**PP_1633, Quorum-sensing-regulated virulence factor, Pseudomonas putida**

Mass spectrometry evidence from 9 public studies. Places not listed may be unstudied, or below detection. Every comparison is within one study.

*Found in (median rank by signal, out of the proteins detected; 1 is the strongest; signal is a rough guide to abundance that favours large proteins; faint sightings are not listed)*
- cultured cells  rank 1100 of 2400 (6 studies, 800 to 1300)

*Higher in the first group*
- Pseudomonas putida KT2440 strain HGL0640 cultured in M9 glucose medium | isoprenol vs no isoprenol | 2-fold (n=3)
- Pseudomonas putida KT2440 CRISPRi strains engineered for isoprenol production | CRISPRi PP_0368+PP_0751+PP_0812+PP_0815 vs control strain | 1.5-fold (n=3)
- Pseudomonas putida KT2440 CRISPRi strains engineered for isoprenol production | CRISPRi PP_0368+PP_0751+PP_0812 vs control strain | 1.9-fold (n=3)
- Pseudomonas putida KT2440 CRISPRi strains engineered for isoprenol production | CRISPRi PP_0368+PP_0751+PP_0813 vs control strain | 1.8-fold (n=3)
- Pseudomonas putida KT2440 CRISPRi strains engineered for isoprenol production | CRISPRi PP_0368+PP_0812+PP_0813+PP_0815 vs control strain | 1.6-fold (n=3); this study has 7 more such comparisons
- Pseudomonas putida KT2440 cells in early exponential growth | 30 mM NaF vs no NaF in PP_3125 deletion | 1.7-fold (n=3)
- Pseudomonas putida KT2440 cells in early exponential growth | 0.2 mM NaF vs no NaF in crcB deletion | 2-fold (n=3)

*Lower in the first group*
- Pseudomonas putida KT2440 engineered strain 2595 | 48 h vs 8 h in deepwell plates | 2.1-fold (n=3)